**png1, Peptide-N(4)-(N-acetyl-beta-glucosaminyl)asparagine amidase in Schizosaccharomyces pombe [O74739]**

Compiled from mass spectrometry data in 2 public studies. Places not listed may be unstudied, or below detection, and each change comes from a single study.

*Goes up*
phosphate-free medium for 12 h vs before starvation — Schizosaccharomyces pombe whole-cell lysates — 1.3×
phosphate-free medium for 24 h vs before starvation — Schizosaccharomyces pombe whole-cell lysates — 1.5×

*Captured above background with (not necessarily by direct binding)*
Ino80-3HA pull-down vs untagged control — anti-HA pull-downs from fission yeast cells — quantified only in Ino80-HA bait (n=3)